# N-(5'-phosphoribosyl)anthranilate isomerase (trpF), Bordetella pertussis

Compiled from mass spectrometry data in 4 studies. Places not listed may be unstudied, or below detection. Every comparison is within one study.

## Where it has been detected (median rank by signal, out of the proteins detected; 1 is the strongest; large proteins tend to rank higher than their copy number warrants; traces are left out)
* cultured cells | no. 760 of 1500 (3 studies, 550 to 1600)

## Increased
* hfq deletion vs wild type, both in iron-depleted medium — Bordetella pertussis Tohama I cultured in Steiner-Scholte medium — quantified only in hfq mutant iron-depleted (n=4)
* iron-depleted vs iron-replete medium, hfq mutant — Bordetella pertussis Tohama I cultured in Steiner-Scholte medium — 7.9× (n=4)